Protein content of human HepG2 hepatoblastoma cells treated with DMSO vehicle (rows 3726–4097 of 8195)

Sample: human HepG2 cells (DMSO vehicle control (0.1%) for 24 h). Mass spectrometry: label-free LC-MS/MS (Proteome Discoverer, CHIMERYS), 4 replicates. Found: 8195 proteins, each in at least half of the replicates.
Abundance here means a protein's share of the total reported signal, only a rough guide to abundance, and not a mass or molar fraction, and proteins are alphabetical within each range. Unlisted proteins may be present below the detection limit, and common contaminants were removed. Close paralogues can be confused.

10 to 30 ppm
* ABCC3 – ATP-binding cassette sub-family C member 3 [O15438]
* ACAD10 – Acyl-CoA dehydrogenase family member 10 [Q6JQN1]
* ACAP2 – Arf-GAP with coiled-coil, ANK repeat and PH domain-containing protein 2 [Q15057]
* ACBD5 – Acyl-CoA-binding domain-containing protein 5 [Q5T8D3]
* ACTA1 – Actin, alpha skeletal muscle [P68133]
* ACTR5 – Actin-related protein 5 [Q9H9F9]
* AFG2B – ATPase family gene 2 protein homolog B [Q9BVQ7]
* AIDA – Axin interactor, dorsalization-associated protein [Q96BJ3]
* ALAD – Delta-aminolevulinic acid dehydratase [P13716]
* ALG8 – Dolichyl pyrophosphate Glc1Man9GlcNAc2 alpha-1,3-glucosyltransferase [Q9BVK2]
* ALG9 – Alpha-1,2-mannosyltransferase ALG9 [Q9H6U8]
* AMACR – Alpha-methylacyl-CoA racemase [Q9UHK6]
* ANKRD46 – Ankyrin repeat domain-containing protein 46 [Q86W74]
* AP1G2 – AP-1 complex subunit gamma-like 2 [O75843]
* AP3M2 – AP-3 complex subunit mu-2 [P53677]
* APOBEC3B – DNA dC->dU-editing enzyme APOBEC-3B [Q9UH17]
* APOO – MICOS complex subunit MIC26 [Q9BUR5]
* APTX – Aprataxin [Q7Z2E3]
* ARFRP1 – ADP-ribosylation factor-related protein 1 [Q13795]
* ARHGAP21 – Rho GTPase-activating protein 21 [Q5T5U3]
* ARL2BP – ADP-ribosylation factor-like protein 2-binding protein [Q9Y2Y0]
* ARL6IP6 – ADP-ribosylation factor-like protein 6-interacting protein 6 [Q8N6S5]
* ARL8B – ADP-ribosylation factor-like protein 8B [Q9NVJ2]
* ATG16L1 – Autophagy-related protein 16-1 [Q676U5]
* ATP13A3 – Polyamine-transporting ATPase 13A3 [Q9H7F0]
* ATP6V1F – V-type proton ATPase subunit F [Q16864]
* ATR – Serine/threonine-protein kinase ATR [Q13535]
* AURKA – Aurora kinase A [O14965]
* B3GALT6 – Beta-1,3-galactosyltransferase 6 [Q96L58]
* B4GALT1 – Beta-1,4-galactosyltransferase 1 [P15291]
* BABAM2 – BRISC and BRCA1-A complex member 2 [Q9NXR7]
* BAG5 – BAG family molecular chaperone regulator 5 [Q9UL15]
* BET1 – BET1 homolog [O15155]
* BICD2 – Protein bicaudal D homolog 2 [Q8TD16]
* BRMS1L – Breast cancer metastasis-suppressor 1-like protein [Q5PSV4]
* BRPF3 – Bromodomain and PHD finger-containing protein 3 [Q9ULD4]
* BST2 – Bone marrow stromal antigen 2 [Q10589]
* BUD23 – 18S rRNA (guanine-N(7))-methyltransferase [O43709]
* C17orf75 – Protein Njmu-R1 [Q9HAS0]
* CAAP1 – Caspase activity and apoptosis inhibitor 1 [Q9H8G2]
* CAPN7 – Calpain-7 [Q9Y6W3]
* CASP6 – Caspase-6 [P55212]
* CBFB – Core-binding factor subunit beta [Q13951]
* CBX1 – Chromobox protein homolog 1 [P83916]
* CCDC12 – Coiled-coil domain-containing protein 12 [Q8WUD4]
* CCDC137 – Coiled-coil domain-containing protein 137 [Q6PK04]
* CD55 – Complement decay-accelerating factor [P08174]
* CDC42EP4 – Cdc42 effector protein 4 [Q9H3Q1]
* CDK5RAP2 – CDK5 regulatory subunit-associated protein 2 [Q96SN8]
* CDYL – Chromodomain Y-like protein [Q9Y232]
* CEP290 – Centrosomal protein of 290 kDa [O15078]
* CEP350 – Centrosome-associated protein 350 [Q5VT06]
* CHCHD2 – Coiled-coil-helix-coiled-coil-helix domain-containing protein 2 [Q9Y6H1]
* CHEK2 – Serine/threonine-protein kinase Chk2 [O96017]
* CHMP3 – Charged multivesicular body protein 3 [Q9Y3E7]
* CLN5 – Bis(monoacylglycero)phosphate synthase CLN5 [O75503]
* CLTCL1 – Clathrin heavy chain 2 [P53675]
* CNOT11 – CCR4-NOT transcription complex subunit 11 [Q9UKZ1]
* CNOT7 – CCR4-NOT transcription complex subunit 7 [Q9UIV1]
* COL6A3 – Collagen alpha-3(VI) chain [P12111]
* COPS7A – COP9 signalosome complex subunit 7a [Q9UBW8]
* COQ3 – Ubiquinone biosynthesis O-methyltransferase, mitochondrial [Q9NZJ6]
* CORO7 – Coronin-7 [P57737]
* CRELD2 – Protein disulfide isomerase CRELD2 [Q6UXH1]
* CRIP2 – Cysteine-rich protein 2 [P52943]
* CRLF1 – Cytokine receptor-like factor 1 [O75462]
* CROCC – Rootletin [Q5TZA2]
* CROT – Peroxisomal carnitine O-octanoyltransferase [Q9UKG9]
* CSRP1 – Cysteine and glycine-rich protein 1 [P21291]
* CXXC1 – CXXC-type zinc finger protein 1 [Q9P0U4]
* CYP4F12 – Cytochrome P450 4F12 [Q9HCS2]
* CZIB – CXXC motif containing zinc binding protein [Q9NWV4]
* DAB2IP – Disabled homolog 2-interacting protein [Q5VWQ8]
* DBR1 – Lariat debranching enzyme [Q9UK59]
* DCAF8 – DDB1- and CUL4-associated factor 8 [Q5TAQ9]
* DCTPP1 – dCTP pyrophosphatase 1 [Q9H773]
* DDAH2 – Putative hydrolase DDAH2 [O95865]
* DENND10 – DENN domain-containing protein 10 [Q8TCE6]
* DGUOK – Deoxyguanosine kinase, mitochondrial [Q16854]
* DHRS11 – Dehydrogenase/reductase SDR family member 11 [Q6UWP2]
* DHRS3 – Short-chain dehydrogenase/reductase 3 [O75911]
* DNAJB4 – DnaJ homolog subfamily B member 4 [Q9UDY4]
* DOCK1 – Dedicator of cytokinesis protein 1 [Q14185]
* DOCK4 – Dedicator of cytokinesis protein 4 [Q8N1I0]
* DPEP1 – Dipeptidase 1 [P16444]
* DPY19L1 – Protein C-mannosyl-transferase DPY19L1 [Q2PZI1]
* DSN1 – Kinetochore-associated protein DSN1 homolog [Q9H410]
* DYNC2I2 – Cytoplasmic dynein 2 intermediate chain 2 [Q96EX3]
* ECT2 – Protein ECT2 [Q9H8V3]
* EDEM2 – ER degradation-enhancing alpha-mannosidase-like protein 2 [Q9BV94]
* EDF1 – Endothelial differentiation-related factor 1 [O60869]
* EIF1AY – Eukaryotic translation initiation factor 1A, Y-chromosomal [O14602]
* EIF4E2 – Eukaryotic translation initiation factor 4E type 2 [O60573]
* EIF4G3 – Eukaryotic translation initiation factor 4 gamma 3 [O43432]
* ELOVL1 – Very long chain fatty acid elongase 1 [Q9BW60]
* EMC6 – ER membrane protein complex subunit 6 [Q9BV81]
* ENAH – Protein enabled homolog [Q8N8S7]
* EOGT – EGF domain-specific O-linked N-acetylglucosamine transferase [Q5NDL2]
* EVPL – Envoplakin [Q92817]
* EXD2 – Exonuclease 3'-5' domain-containing protein 2 [Q9NVH0]
* FAM20B – Glycosaminoglycan xylosylkinase [O75063]
* FAM91A1 – Protein FAM91A1 [Q658Y4]
* FAR1 – Fatty acyl-CoA reductase 1 [Q8WVX9]
* FASTKD1 – FAST kinase domain-containing protein 1, mitochondrial [Q53R41]
* FIBP – Acidic fibroblast growth factor intracellular-binding protein [O43427]
* FIS1 – Mitochondrial fission 1 protein [Q9Y3D6]
* FKBP14 – Peptidyl-prolyl cis-trans isomerase FKBP14 [Q9NWM8]
* FKBPL – FK506-binding protein-like [Q9UIM3]
* FNBP1L – Formin-binding protein 1-like [Q5T0N5]
* FNTA – Protein farnesyltransferase/geranylgeranyltransferase type-1 subunit alpha [P49354]
* FRYL – Protein furry homolog-like [O94915]
* FUNDC2 – FUN14 domain-containing protein 2 [Q9BWH2]
* FXR2 – RNA-binding protein FXR2 [P51116]
* GEMIN2 – Gem-associated protein 2 [O14893]
* GID8 – Glucose-induced degradation protein 8 homolog [Q9NWU2]
* GIPC1 – PDZ domain-containing protein GIPC1 [O14908]
* GLA – Alpha-galactosidase A [P06280]
* GNAQ – Guanine nucleotide-binding protein G(q) subunit alpha [P50148]
* GOLGA7 – Golgin subfamily A member 7 [Q7Z5G4]
* GPATCH1 – G patch domain-containing protein 1 [Q9BRR8]
* GPX1 – Glutathione peroxidase 1 [P07203]
* GPX2 – Glutathione peroxidase 2 [P18283]
* GRK2 – Beta-adrenergic receptor kinase 1 [P25098]
* GSK3B – Glycogen synthase kinase-3 beta [P49841]
* GTF2A2 – Transcription initiation factor IIA subunit 2 [P52657]
* GTF2H1 – General transcription factor IIH subunit 1 [P32780]
* GYG1 – Glycogenin-1 [P46976]
* GYS1 – Glycogen [starch] synthase, muscle [P13807]
* HAAO – 3-hydroxyanthranilate 3,4-dioxygenase [P46952]
* HDAC6 – Protein deacetylase HDAC6 [Q9UBN7]
* HEATR3 – HEAT repeat-containing protein 3 [Q7Z4Q2]
* HEATR5A – HEAT repeat-containing protein 5A [Q86XA9]
* HEATR5B – HEAT repeat-containing protein 5B [Q9P2D3]
* HEBP1 – Heme-binding protein 1 [Q9NRV9]
* HECTD3 – E3 ubiquitin-protein ligase HECTD3 [Q5T447]
* HOOK3 – Protein Hook homolog 3 [Q86VS8]
* HSP90AA4P – Putative heat shock protein HSP 90-alpha A4 [Q58FG1]
* IGFBP1 – Insulin-like growth factor-binding protein 1 [P08833]
* INTS5 – Integrator complex subunit 5 [Q6P9B9]
* INTS8 – Integrator complex subunit 8 [Q75QN2]
* IQCB1 – IQ calmodulin-binding motif-containing protein 1 [Q15051]
* ISCA2 – Iron-sulfur cluster assembly 2 homolog, mitochondrial [Q86U28]
* ITM2C – Integral membrane protein 2C [Q9NQX7]
* JMJD4 – 2-oxoglutarate and iron-dependent oxygenase JMJD4 [Q9H9V9]
* KANK4 – KN motif and ankyrin repeat domain-containing protein 4 [Q5T7N3]
* KCT2 – Keratinocyte-associated transmembrane protein 2 [Q8NC54]
* KHDRBS3 – KH domain-containing, RNA-binding, signal transduction-associated protein 3 [O75525]
* KIF14 – Kinesin-like protein KIF14 [Q15058]
* KIF23 – Kinesin-like protein KIF23 [Q02241]
* KNL1 – Outer kinetochore KNL1 complex subunit KNL1 [Q8NG31]
* KPNA6 – Importin subunit alpha-7 [O60684]
* LCMT1 – Leucine carboxyl methyltransferase 1 [Q9UIC8]
* LGR4 – Leucine-rich repeat-containing G-protein coupled receptor 4 [Q9BXB1]
* LRCH4 – Leucine-rich repeat and calponin homology domain-containing protein 4 [O75427]
* LRIF1 – Ligand-dependent nuclear receptor-interacting factor 1 [Q5T3J3]
* LSM14A – Protein LSM14 homolog A [Q8ND56]
* LYN – Tyrosine-protein kinase Lyn [P07948]
* LYRM7 – Complex III assembly factor LYRM7 [Q5U5X0]
* MALT1 – Mucosa-associated lymphoid tissue lymphoma translocation protein 1 [Q9UDY8]
* MAP1S – Microtubule-associated protein 1S [Q66K74]
* MAP2K1 – Dual specificity mitogen-activated protein kinase kinase 1 [Q02750]
* MAP2K2 – Dual specificity mitogen-activated protein kinase kinase 2 [P36507]
* MAP2K6 – Dual specificity mitogen-activated protein kinase kinase 6 [P52564]
* MAP4K3 – Mitogen-activated protein kinase kinase kinase kinase 3 [Q8IVH8]
* MARK2 – Serine/threonine-protein kinase MARK2 [Q7KZI7]
* MBLAC2 – Acyl-coenzyme A thioesterase MBLAC2 [Q68D91]
* MCEE – Methylmalonyl-CoA epimerase, mitochondrial [Q96PE7]
* MEAF6 – Chromatin modification-related protein MEAF6 [Q9HAF1]
* MED20 – Mediator of RNA polymerase II transcription subunit 20 [Q9H944]
* METTL16 – RNA N(6)-adenosine-methyltransferase METTL16 [Q86W50]
* MGAT5 – Alpha-1,6-mannosylglycoprotein 6-beta-N-acetylglucosaminyltransferase A [Q09328]
* MIB1 – E3 ubiquitin-protein ligase MIB1 [Q86YT6]
* MICAL1 – [F-actin]-monooxygenase MICAL1 [Q8TDZ2]
* MIDEAS – Mitotic deacetylase-associated SANT domain protein [Q6PJG2]
* MON2 – Protein MON2 homolog [Q7Z3U7]
* MORF4L1 – Mortality factor 4-like protein 1 [Q9UBU8]
* MRM2 – rRNA methyltransferase 2, mitochondrial [Q9UI43]
* MRPL34 – Large ribosomal subunit protein bL34m [Q9BQ48]
* MSMO1 – Methylsterol monooxygenase 1 [Q15800]
* MT-ND2 – NADH-ubiquinone oxidoreductase chain 2 [P03891]
* MTO1 – 5-taurinomethyluridine-[tRNA] synthase subunit MTO1, mitochondrial [Q9Y2Z2]
* MTSS2 – Protein MTSS 2 [Q765P7]
* MTUS1 – Microtubule-associated tumor suppressor 1 [Q9ULD2]
* MTX3 – Metaxin-3 [Q5HYI7]
* MXRA8 – Matrix remodeling-associated protein 8 [Q9BRK3]
* MYEF2 – Myelin expression factor 2 [Q9P2K5]
* MYO5C – Unconventional myosin-Vc [Q9NQX4]
* NAA30 – N-alpha-acetyltransferase 30 [Q147X3]
* NADSYN1 – Glutamine-dependent NAD(+) synthetase [Q6IA69]
* NCDN – Neurochondrin [Q9UBB6]
* NCKIPSD – NCK-interacting protein with SH3 domain [Q9NZQ3]
* NDC80 – Kinetochore protein NDC80 homolog [O14777]
* NDUFAF1 – Complex I intermediate-associated protein 30, mitochondrial [Q9Y375]
* NEDD4 – E3 ubiquitin-protein ligase NEDD4 [P46934]
* NEO1 – Neogenin [Q92859]
* NFYC – Nuclear transcription factor Y subunit gamma [Q13952]
* NKD1 – Protein naked cuticle homolog 1 [Q969G9]
* NME6 – Nucleoside diphosphate kinase 6 [O75414]
* NME7 – Nucleoside diphosphate kinase homolog 7 [Q9Y5B8]
* NOMO2 – BOS complex subunit NOMO2 [Q5JPE7]
* NOP10 – H/ACA ribonucleoprotein complex subunit 3 [Q9NPE3]
* NTMT1 – N-terminal Xaa-Pro-Lys N-methyltransferase 1 [Q9BV86]
* NUBP1 – Cytosolic Fe-S cluster assembly factor NUBP1 [P53384]
* NUDT19 – Acyl-coenzyme A diphosphatase NUDT19 [A8MXV4]
* NUDT8 – Mitochondrial coenzyme A diphosphatase NUDT8 [Q8WV74]
* NUSAP1 – Nucleolar and spindle-associated protein 1 [Q9BXS6]
* OAS3 – 2'-5'-oligoadenylate synthase 3 [Q9Y6K5]
* OCRL – Inositol polyphosphate 5-phosphatase OCRL [Q01968]
* ORM1 – Alpha-1-acid glycoprotein 1 [P02763]
* ORM2 – Alpha-1-acid glycoprotein 2 [P19652]
* ORMDL3 – ORM1-like protein 3 [Q8N138]
* OSBPL10 – Oxysterol-binding protein-related protein 10 [Q9BXB5]
* OSBPL11 – Oxysterol-binding protein-related protein 11 [Q9BXB4]
* OTUD4 – OTU domain-containing protein 4 [Q01804]
* OTULIN – Ubiquitin thioesterase otulin [Q96BN8]
* PALLD – Palladin [Q8WX93]
* PARP4 – Protein mono-ADP-ribosyltransferase PARP4 [Q9UKK3]
* PARS2 – Probable proline--tRNA ligase, mitochondrial [Q7L3T8]
* PATZ1 – POZ-, AT hook-, and zinc finger-containing protein 1 [Q9HBE1]
* PCNT – Pericentrin [O95613]
* PDCL3 – Phosducin-like protein 3 [Q9H2J4]
* PDK3 – [Pyruvate dehydrogenase (acetyl-transferring)] kinase isozyme 3, mitochondrial [Q15120]
* PEX3 – Peroxisomal biogenesis factor 3 [P56589]
* PFDN5 – Prefoldin subunit 5 [Q99471]
* PFKFB4 – 6-phosphofructo-2-kinase/fructose-2,6-bisphosphatase 4 [Q16877]
* PHF2 – Lysine-specific demethylase PHF2 [O75151]
* PHKB – Phosphorylase b kinase regulatory subunit beta [Q93100]
* PHKG2 – Phosphorylase b kinase gamma catalytic chain, liver/testis isoform [P15735]
* PHRF1 – PHD and RING finger domain-containing protein 1 [Q9P1Y6]
* PIBF1 – Progesterone-induced-blocking factor 1 [Q8WXW3]
* PIGG – GPI ethanolamine phosphate transferase 2, catalytic subunit [Q5H8A4]
* PIGO – GPI ethanolamine phosphate transferase 3, catalytic subunit [Q8TEQ8]
* PIP4P1 – Type 1 phosphatidylinositol 4,5-bisphosphate 4-phosphatase [Q86T03]
* PLAU – Urokinase-type plasminogen activator [P00749]
* PLGRKT – Plasminogen receptor (KT) [Q9HBL7]
* PMS1 – PMS1 protein homolog 1 [P54277]
* PMVK – Phosphomevalonate kinase [Q15126]
* PNISR – Arginine/serine-rich protein PNISR [Q8TF01]
* POLD2 – DNA polymerase delta subunit 2 [P49005]
* POLR1F – DNA-directed RNA polymerase I subunit RPA43 [Q3B726]
* POLR2L – DNA-directed RNA polymerases I, II, and III subunit RPABC5 [P62875]
* POLR3C – DNA-directed RNA polymerase III subunit RPC3 [Q9BUI4]
* POLR3F – DNA-directed RNA polymerase III subunit RPC6 [Q9H1D9]
* PPM1B – Protein phosphatase 1B [O75688]
* PPTC7 – Protein phosphatase PTC7 homolog [Q8NI37]
* PRC1 – Protein regulator of cytokinesis 1 [O43663]
* PRIM1 – DNA primase small subunit [P49642]
* PRIM2 – DNA primase large subunit [P49643]
* PRKACA – cAMP-dependent protein kinase catalytic subunit alpha [P17612]
* PRMT3 – Protein arginine N-methyltransferase 3 [O60678]
* PSMG2 – Proteasome assembly chaperone 2 [Q969U7]
* PTBP3 – Polypyrimidine tract-binding protein 3 [O95758]
* PTPRG – Receptor-type tyrosine-protein phosphatase gamma [P23470]
* PUM2 – Pumilio homolog 2 [Q8TB72]
* QTRT1 – Queuine tRNA-ribosyltransferase catalytic subunit 1 [Q9BXR0]
* RAB27A – Ras-related protein Rab-27A [P51159]
* RAB6D – Ras-related protein Rab-6D [Q53S08]
* RABEPK – Rab9 effector protein with kelch motifs [Q7Z6M1]
* RABGGTB – Geranylgeranyl transferase type-2 subunit beta [P53611]
* RAI1 – Retinoic acid-induced protein 1 [Q7Z5J4]
* RALGAPA2 – Ral GTPase-activating protein subunit alpha-2 [Q2PPJ7]
* RANBP9 – Ran-binding protein 9 [Q96S59]
* RBBP9 – Serine hydrolase RBBP9 [O75884]
* RBFOX2 – RNA binding protein fox-1 homolog 2 [O43251]
* RBM42 – RNA-binding protein 42 [Q9BTD8]
* RBM45 – RNA-binding protein 45 [Q8IUH3]
* RDH10 – Retinol dehydrogenase 10 [Q8IZV5]
* RING1 – E3 ubiquitin-protein ligase RING1 [Q06587]
* RIOK1 – Serine/threonine-protein kinase RIO1 [Q9BRS2]
* RNF214 – RING finger protein 214 [Q8ND24]
* RNGTT – mRNA-capping enzyme [O60942]
* RP2 – Protein XRP2 [O75695]
* RPAP1 – RNA polymerase II-associated protein 1 [Q9BWH6]
* RPP38 – Ribonuclease P protein subunit p38 [P78345]
* RPP40 – Ribonuclease P protein subunit p40 [O75818]
* RPUSD4 – Pseudouridylate synthase RPUSD4, mitochondrial [Q96CM3]
* RRP15 – RRP15-like protein [Q9Y3B9]
* RTF2 – Replication termination factor 2 [Q9BY42]
* SBNO1 – Protein strawberry notch homolog 1 [A3KN83]
* SCAMP1 – Secretory carrier-associated membrane protein 1 [O15126]
* SDC4 – Syndecan-4 [P31431]
* SEC14L1 – SEC14-like protein 1 [Q92503]
* SEC23B – Protein transport protein Sec23B [Q15437]
* SELENOF – Selenoprotein F [O60613]
* SELENOO – Protein adenylyltransferase SelO, mitochondrial [Q9BVL4]
* SEMA4C – Semaphorin-4C [Q9C0C4]
* SFT2D3 – Vesicle transport protein SFT2C [Q587I9]
* SH3GLB1 – Endophilin-B1 [Q9Y371]
* SIN3B – Paired amphipathic helix protein Sin3b [O75182]
* SIRPA – Tyrosine-protein phosphatase non-receptor type substrate 1 [P78324]
* SIRT3 – NAD-dependent protein deacetylase sirtuin-3, mitochondrial [Q9NTG7]
* SIRT6 – NAD-dependent protein deacylase sirtuin-6 [Q8N6T7]
* SLC13A5 – Na(+)/citrate cotransporter [Q86YT5]
* SLC38A5 – Sodium-coupled neutral amino acid transporter 5 [Q8WUX1]
* SLC39A10 – Zinc transporter ZIP10 [Q9ULF5]
* SLC4A2 – Anion exchange protein 2 [P04920]
* SLC4A7 – Sodium bicarbonate cotransporter 3 [Q9Y6M7]
* SMAP2 – Stromal membrane-associated protein 2 [Q8WU79]
* SMYD5 – Protein-lysine N-trimethyltransferase SMYD5 [Q6GMV2]
* SNX17 – Sorting nexin-17 [Q15036]
* SNX27 – Sorting nexin-27 [Q96L92]
* SPATS2 – Spermatogenesis-associated serine-rich protein 2 [Q86XZ4]
* SPC24 – Kinetochore protein Spc24 [Q8NBT2]
* SREK1 – Splicing regulatory glutamine/lysine-rich protein 1 [Q8WXA9]
* STAM2 – Signal transducing adapter molecule 2 [O75886]
* STAMBP – STAM-binding protein [O95630]
* STAT6 – Signal transducer and activator of transcription 6 [P42226]
* STAU2 – Double-stranded RNA-binding protein Staufen homolog 2 [Q9NUL3]
* STK10 – Serine/threonine-protein kinase 10 [O94804]
* STK26 – Serine/threonine-protein kinase 26 [Q9P289]
* SUGP1 – SURP and G-patch domain-containing protein 1 [Q8IWZ8]
* TAB1 – TGF-beta-activated kinase 1 and MAP3K7-binding protein 1 [Q15750]
* TACC1 – Transforming acidic coiled-coil-containing protein 1 [O75410]
* TBC1D9B – TBC1 domain family member 9B [Q66K14]
* TBK1 – Serine/threonine-protein kinase TBK1 [Q9UHD2]
* TDRD7 – Tudor domain-containing protein 7 [Q8NHU6]
* TEFM – Transcription elongation factor, mitochondrial [Q96QE5]
* TEX2 – Testis-expressed protein 2 [Q8IWB9]
* TGFBI – Transforming growth factor-beta-induced protein ig-h3 [Q15582]
* TGFBRAP1 – Transforming growth factor-beta receptor-associated protein 1 [Q8WUH2]
* TGS1 – Trimethylguanosine synthase [Q96RS0]
* TIMM10 – Mitochondrial import inner membrane translocase subunit Tim10 [P62072]
* TIMM22 – Mitochondrial import inner membrane translocase subunit Tim22 [Q9Y584]
* TIMM29 – Mitochondrial import inner membrane translocase subunit Tim29 [Q9BSF4]
* TIMM8B – Mitochondrial import inner membrane translocase subunit Tim8 B [Q9Y5J9]
* TIPRL – TIP41-like protein [O75663]
* TMEM128 – Transmembrane protein 128 [Q5BJH2]
* TMEM181 – Transmembrane protein 181 [Q9P2C4]
* TMEM192 – Transmembrane protein 192 [Q8IY95]
* TMLHE – Trimethyllysine dioxygenase, mitochondrial [Q9NVH6]
* TP53I3 – Quinone oxidoreductase PIG3 [Q53FA7]
* TRIM56 – E3 ubiquitin-protein ligase TRIM56 [Q9BRZ2]
* TRIP4 – Activating signal cointegrator 1 [Q15650]
* TRMT11 – tRNA (guanine(10)-N(2))-methyltransferase TRMT11 [Q7Z4G4]
* TSEN2 – tRNA-splicing endonuclease subunit Sen2 [Q8NCE0]
* TSPAN6 – Tetraspanin-6 [O43657]
* TTN – Titin [Q8WZ42]
* TUBB2A – Tubulin beta-2A chain [Q13885]
* TXNL4A – Thioredoxin-like protein 4A [P83876]
* UBE2D2 – Ubiquitin-conjugating enzyme E2 D2 [P62837]
* UBE2T – Ubiquitin-conjugating enzyme E2 T [Q9NPD8]
* UBE2V1 – Ubiquitin-conjugating enzyme E2 variant 1 [Q13404]
* UBL5 – Ubiquitin-like protein 5 [Q9BZL1]
* UBR2 – E3 ubiquitin-protein ligase UBR2 [Q8IWV8]
* UBR3 – E3 ubiquitin-protein ligase UBR3 [Q6ZT12]
* UCKL1 – Uridine-cytidine kinase-like 1 [Q9NWZ5]
* UGGT2 – UDP-glucose:glycoprotein glucosyltransferase 2 [Q9NYU1]
* UGT2B10 – UDP-glucuronosyltransferase 2B10 [P36537]
* UHRF2 – E3 ubiquitin-protein ligase UHRF2 [Q96PU4]
* UROD – Uroporphyrinogen decarboxylase [P06132]
* USP13 – Ubiquitin carboxyl-terminal hydrolase 13 [Q92995]
* VAMP3 – Vesicle-associated membrane protein 3 [Q15836]
* VAMP7 – Vesicle-associated membrane protein 7 [P51809]
* VCPIP1 – Deubiquitinating protein VCPIP1 [Q96JH7]
* VPS11 – Vacuolar protein sorting-associated protein 11 homolog [Q9H270]
* VPS33A – Vacuolar protein sorting-associated protein 33A [Q96AX1]
* VPS33B – Vacuolar protein sorting-associated protein 33B [Q9H267]
* VPS36 – Vacuolar protein-sorting-associated protein 36 [Q86VN1]
* VRK2 – Serine/threonine-protein kinase VRK2 [Q86Y07]
* WDR6 – tRNA (34-2'-O)-methyltransferase regulator WDR6 [Q9NNW5]
* WDR81 – WD repeat-containing protein 81 [Q562E7]
* WDR89 – WD repeat-containing protein 89 [Q96FK6]
* YIF1B – Protein YIF1B [Q5BJH7]
* YIPF5 – Protein YIPF5 [Q969M3]
* YJU2 – Splicing factor YJU2 [Q9BW85]
* YKT6 – Synaptobrevin homolog YKT6 [O15498]
* YTHDF3 – YTH domain-containing family protein 3 [Q7Z739]
* ZC3H7A – Zinc finger CCCH domain-containing protein 7A [Q8IWR0]
* ZC3H7B – Zinc finger CCCH domain-containing protein 7B [Q9UGR2]
* ZC3HAV1L – Zinc finger CCCH-type antiviral protein 1-like [Q96H79]
* ZCCHC17 – Zinc finger CCHC domain-containing protein 17 [Q9NP64]
* ZMYM2 – Zinc finger MYM-type protein 2 [Q9UBW7]